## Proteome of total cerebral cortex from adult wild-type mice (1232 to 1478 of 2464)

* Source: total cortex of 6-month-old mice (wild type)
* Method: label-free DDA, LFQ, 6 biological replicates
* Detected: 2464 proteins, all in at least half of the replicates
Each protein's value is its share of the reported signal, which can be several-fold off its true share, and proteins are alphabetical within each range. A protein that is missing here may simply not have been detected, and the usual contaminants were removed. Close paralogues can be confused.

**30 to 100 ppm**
* Aco1 Cytoplasmic aconitate hydratase
* Acot9/Acot10 Acyl-coenzyme A thioesterase 9, mitochondrial
* Acsf2 Medium-chain acyl-CoA ligase ACSF2, mitochondrial
* Actr1a Alpha-centractin
* Acyp1 Acylphosphatase-1
* Adam23 Disintegrin and metalloproteinase domain-containing protein 23
* Adgrl1 Adhesion G protein-coupled receptor L1
* Adss1 Adenylosuccinate synthetase isozyme 1
* Agap2 Arf-GAP with GTPase, ANK repeat and PH domain-containing protein 2
* Agfg1 Arf-GAP domain and FG repeat-containing protein 1
* Ak5 Adenylate kinase isoenzyme 5
* Aldh4a1 Delta-1-pyrroline-5-carboxylate dehydrogenase, mitochondrial
* Aldh9a1 4-trimethylaminobutyraldehyde dehydrogenase
* Alyref THO complex subunit 4
* Ap1g1 AP-1 complex subunit gamma-1
* Ap3m2 AP-3 complex subunit mu-2
* Arf6 ADP-ribosylation factor 6
* Arhgap32 Rho GTPase-activating protein 32
* Arhgef7 Rho guanine nucleotide exchange factor 7
* Arl8a ADP-ribosylation factor-like protein 8A
* Arpp19 cAMP-regulated phosphoprotein 19
* Arrb1 Beta-arrestin-1
* Aspa Aspartoacylase
* Atxn10 Ataxin-10
* Bcam Basal cell adhesion molecule
* Bcap31 B-cell receptor-associated protein 31
* Blvrb Flavin reductase (NADPH)
* Ca4 Carbonic anhydrase 4
* Cacna2d3 Voltage-dependent calcium channel subunit alpha-2/delta-3
* Capza1 F-actin-capping protein subunit alpha-1
* Cars1 Cysteine--tRNA ligase, cytoplasmic
* Ccar2 Cell cycle and apoptosis regulator protein 2
* Cd99l2 CD99 antigen-like protein 2
* Cdv3 Protein CDV3
* Cep170 Centrosomal protein of 170 kDa
* Chl1 Neural cell adhesion molecule L1-like protein
* Clstn1 Calsyntenin-1
* Clybl Citramalyl-CoA lyase, mitochondrial
* Col4a2 Collagen alpha-2(IV) chain
* Copb1 Coatomer subunit beta
* Cops7a COP9 signalosome complex subunit 7a
* Coro1b Coronin-1B
* Crkl Crk-like protein
* Csde1 Cold shock domain-containing protein E1
* Cstb Cystatin-B
* Cttnbp2 Cortactin-binding protein 2
* Cul2 Cullin-2
* Cul5 Cullin-5
* Cyria CYFIP-related Rac1 interactor A
* Dbt Lipoamide acyltransferase component of branched-chain alpha-keto acid dehydrogenase complex, mitochondrial
* Decr1 2,4-dienoyl-CoA reductase [(3E)-enoyl-CoA-producing], mitochondrial
* Dgkb Diacylglycerol kinase beta
* Dlgap2 Disks large-associated protein 2
* Dnpep Aspartyl aminopeptidase
* Dpp3 Dipeptidyl peptidase 3
* Dtd1 D-aminoacyl-tRNA deacylase 1
* E0CYV9 Uncharacterized protein C4orf54 homolog
* Eif2s1 Eukaryotic translation initiation factor 2 subunit 1
* Eif3a Eukaryotic translation initiation factor 3 subunit A
* Eif4a1 Eukaryotic initiation factor 4A-I
* Eif4g3 Eukaryotic translation initiation factor 4 gamma 3
* Eif5 Eukaryotic translation initiation factor 5
* Emc1 ER membrane protein complex subunit 1
* Endod1 Endonuclease domain-containing 1 protein
* Epdr1 Mammalian ependymin-related protein 1
* Epha4 Ephrin type-A receptor 4
* Epm2aip1 EPM2A-interacting protein 1
* Erp29 Endoplasmic reticulum resident protein 29
* Exoc4 Exocyst complex component 4
* Farsa Phenylalanine--tRNA ligase alpha subunit
* Fech Ferrochelatase, mitochondrial
* Fga Fibrinogen alpha chain
* Fis1 Mitochondrial fission 1 protein
* Flna Filamin-A
* Fsd1 Fibronectin type III and SPRY domain-containing protein 1
* Fxyd6 FXYD domain-containing ion transport regulator 6
* G6pdx Glucose-6-phosphate 1-dehydrogenase X
* Gabarapl2 Gamma-aminobutyric acid receptor-associated protein-like 2
* Gabra1/Gabra2 Gamma-aminobutyric acid receptor subunit alpha-1
* Gabrb2 Gamma-aminobutyric acid receptor subunit beta-2
* Gart Trifunctional purine biosynthetic protein adenosine-3
* Glrx3 Glutaredoxin-3
* Glrx5 Glutaredoxin-related protein 5, mitochondrial
* Gna13 Guanine nucleotide-binding protein subunit alpha-13
* Gnal Guanine nucleotide-binding protein G(olf) subunit alpha
* Gng4 Guanine nucleotide-binding protein G(I)/G(S)/G(O) subunit gamma-4
* Gnl1 Guanine nucleotide-binding protein-like 1
* Gpr37l1 G-protein coupled receptor 37-like 1
* Gpx4 Phospholipid hydroperoxide glutathione peroxidase GPX4
* Gria1 Glutamate receptor 1
* Gria3 Glutamate receptor 3
* Grin2b Glutamate receptor ionotropic, NMDA 2B
* Gripap1 GRIP1-associated protein 1
* Grpel1 GrpE protein homolog 1, mitochondrial
* Gsk3a Glycogen synthase kinase-3 alpha
* Hacd3 Very-long-chain (3R)-3-hydroxyacyl-CoA dehydratase 3
* Hadh Hydroxyacyl-coenzyme A dehydrogenase, mitochondrial
* Hdlbp Vigilin
* Hibch 3-hydroxyisobutyryl-CoA hydrolase, mitochondrial
* Hnrnpll Heterogeneous nuclear ribonucleoprotein L-like
* Hpcal1 Hippocalcin-like protein 1
* Hsd17b10 3-hydroxyacyl-CoA dehydrogenase type-2
* Hspa12b Heat shock 70 kDa protein 12B
* Idi1 Isopentenyl-diphosphate Delta-isomerase 1
* Kctd16 BTB/POZ domain-containing protein KCTD16
* Klc2 Kinesin light chain 2
* Kpna3 Importin subunit alpha-4
* Lin7c Protein lin-7 homolog C
* Lingo1 Leucine-rich repeat and immunoglobulin-like domain-containing nogo receptor-interacting protein 1
* Lrpap1 Alpha-2-macroglobulin receptor-associated protein
* Lrrc47 Leucine-rich repeat-containing protein 47
* Lrrc57 Leucine-rich repeat-containing protein 57
* Lxn Latexin
* Mark2 Serine/threonine-protein kinase MARK2
* Mars1 Methionine--tRNA ligase, cytoplasmic
* Mat2a S-adenosylmethionine synthase isoform type-2
* Mcts1/Mcts2 Malignant T-cell-amplified sequence 1
* Mff Mitochondrial fission factor
* Mink1 Misshapen-like kinase 1
* Mmut Methylmalonyl-CoA mutase, mitochondrial
* Mobp Myelin-associated oligodendrocyte basic protein
* Mpi Mannose-6-phosphate isomerase
* Mpp3 MAGUK p55 subfamily member 3
* Mpst 3-mercaptopyruvate sulfurtransferase
* Mras Ras-related protein M-Ras
* Mrpl12 Large ribosomal subunit protein bL12m
* Mtdh Protein LYRIC
* Mthfd1l Monofunctional C1-tetrahydrofolate synthase, mitochondrial
* Mtx1 Metaxin-1
* Nae1 NEDD8-activating enzyme E1 regulatory subunit
* Nampt Nicotinamide phosphoribosyltransferase
* Nlgn3 Neuroligin-3
* Nol3 Nucleolar protein 3
* Nptx1 Neuronal pentraxin-1
* Nrxn3 Neurexin-3
* Ntrk2 BDNF/NT-3 growth factors receptor
* Ociad1 OCIA domain-containing protein 1
* Osbpl8 Oxysterol-binding protein-related protein 8
* Paics Bifunctional phosphoribosylaminoimidazole carboxylase/phosphoribosylaminoimidazole succinocarboxamide synthetase
* Pakap PALM2-AKAP2 fusion protein
* Pdcd5 Programmed cell death protein 5
* Pdk2 [Pyruvate dehydrogenase (acetyl-transferring)] kinase isozyme 2, mitochondrial
* Pfdn2 Prefoldin subunit 2
* Pgls 6-phosphogluconolactonase
* Pitpnm2 Membrane-associated phosphatidylinositol transfer protein 2
* Plcl2 Inactive phospholipase C-like protein 2
* Pld3 5'-3' exonuclease PLD3
* Ppp1r12a Protein phosphatase 1 regulatory subunit 12A
* Prepl Prolyl endopeptidase-like
* Prkacb cAMP-dependent protein kinase catalytic subunit beta
* Prkar1a cAMP-dependent protein kinase type I-alpha regulatory subunit
* Prkar1b cAMP-dependent protein kinase type I-beta regulatory subunit
* Prnp Major prion protein
* Prpsap2 Phosphoribosyl pyrophosphate synthase-associated protein 2
* Prrt3 Proline-rich transmembrane protein 3
* Psap Prosaposin
* Psma3 Proteasome subunit alpha type-3
* Psmb2 Proteasome subunit beta type-2
* Psmb3 Proteasome subunit beta type-3
* Psmb5 Proteasome subunit beta type-5
* Psmb7 Proteasome subunit beta type-7
* Psmd6 26S proteasome non-ATPase regulatory subunit 6
* Psmd8 26S proteasome non-ATPase regulatory subunit 8
* Psme1 Proteasome activator complex subunit 1
* Ptk2 Focal adhesion kinase 1
* Ptma Prothymosin alpha
* Ptprn2 Receptor-type tyrosine-protein phosphatase N2
* Rab3gap2 Rab3 GTPase-activating protein non-catalytic subunit
* Rab5c Ras-related protein Rab-5C
* Rabggta Geranylgeranyl transferase type-2 subunit alpha
* Rap1b Ras-related protein Rap-1b
* Rap2a Ras-related protein Rap-2a
* Rapgef2 Rap guanine nucleotide exchange factor 2
* Rdx Radixin
* Relch RAB11-binding protein RELCH
* Rnpep Aminopeptidase B
* Rogdi Protein rogdi homolog
* Rpl10/Rpl10l Large ribosomal subunit protein uL16
* Rpl13a Large ribosomal subunit protein uL13
* Rpl18a Large ribosomal subunit protein eL20
* Rpl23 Large ribosomal subunit protein uL14
* Rpl24 Large ribosomal subunit protein eL24
* Rpl26 Large ribosomal subunit protein uL24
* Rpl8 Large ribosomal subunit protein uL2
* Rps16 Small ribosomal subunit protein uS9
* Rps7 Small ribosomal subunit protein eS7
* S100a1 Protein S100-A1
* S100a13 Protein S100-A13
* Sae1 SUMO-activating enzyme subunit 1
* Scg2 Secretogranin-2
* Scn2b Sodium channel regulatory subunit beta-2
* Scrn3 Secernin-3
* Sec14l2 SEC14-like protein 2
* Sec23a Protein transport protein Sec23A
* Sec31a Protein transport protein Sec31A
* Serpinb6 Serpin B6
* Setd7 Histone-lysine N-methyltransferase SETD7
* Sh3bgrl Adapter Sh3bgrl
* Sh3gl3 Endophilin-A3
* Slc38a3 Sodium-coupled neutral amino acid transporter 3
* Slc39a10 Zinc transporter ZIP10
* Slk STE20-like serine/threonine-protein kinase
* Snrnp200 U5 small nuclear ribonucleoprotein 200 kDa helicase
* Snrpd3 Small nuclear ribonucleoprotein Sm D3
* Snx12 Sorting nexin-12
* Snx3 Sorting nexin-3
* Snx5 Sorting nexin-5
* Sparcl1 SPARC-like protein 1
* Specc1 Cytospin-B
* Src Proto-oncogene tyrosine-protein kinase Src
* Srgap3 SLIT-ROBO Rho GTPase-activating protein 3
* Sri Sorcin
* Ssb Lupus La protein homolog
* Suclg2 Succinate--CoA ligase [GDP-forming] subunit beta, mitochondrial
* Syn3 Synapsin-3
* Syne1 Nesprin-1
* Synpr Synaptoporin
* Tars1 Threonine--tRNA ligase 1, cytoplasmic
* Tbc1d24 TBC1 domain family member 24
* Timm10 Mitochondrial import inner membrane translocase subunit Tim10
* Timm44 Mitochondrial import inner membrane translocase subunit TIM44
* Tjp1 Tight junction protein 1
* Tmed10 Transmembrane emp24 domain-containing protein 10
* Tmem65 Transmembrane protein 65
* Tmx2 Thioredoxin-related transmembrane protein 2
* Tmx4 Thioredoxin-related transmembrane protein 4
* Tnks1bp1 182 kDa tankyrase-1-binding protein
* Tpd52l2 Tumor protein D54
* Tprg1l Tumor protein p63-regulated gene 1-like protein
* Trim3 Tripartite motif-containing protein 3
* Tspan2 Tetraspanin-2
* Ttc7b Tetratricopeptide repeat protein 7B
* Tuba8 Tubulin alpha-8 chain
* Txn2 Thioredoxin, mitochondrial
* Txnrd1 Thioredoxin reductase 1, cytoplasmic
* U2af2 Splicing factor U2AF 65 kDa subunit
* Ubap2l Ubiquitin-associated protein 2-like
* Ube2m NEDD8-conjugating enzyme Ubc12
* Ufm1 Ubiquitin-fold modifier 1
* Uqcrh Cytochrome b-c1 complex subunit 6, mitochondrial
* Usp7 Ubiquitin carboxyl-terminal hydrolase 7
* Vars1 Valine--tRNA ligase
* Vbp1 Prefoldin subunit 3
* Vgf Neurosecretory protein VGF
* Wasl Actin nucleation-promoting factor WASL
* Wfs1 Wolframin
* Xpo1 Exportin-1